## Drosophila melanogaster Evi5 (Ecotropic viral integration site 5 ortholog) [Q9VYY9]

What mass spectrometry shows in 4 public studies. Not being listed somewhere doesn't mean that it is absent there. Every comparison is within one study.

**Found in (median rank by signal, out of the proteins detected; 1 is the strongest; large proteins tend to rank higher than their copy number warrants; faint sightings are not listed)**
S2R+ cells — #2900 of 4200 (1 study)
prepupa — #4400 of 6900 (1 study)

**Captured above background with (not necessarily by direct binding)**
streptavidin pull-downs of biotinylated proteins from flies with pan-neuronal expression of TurboID-Rab2; active TurboID-Rab2 Q65L vs inactive TurboID-Rab2 S20N: 2× (n=4)
anti-GFP pull-downs from salivary glands of third instar Drosophila melanogaster larvae; MIM-Emerald pull-down vs yw control pull-down: 8.3× (n=4)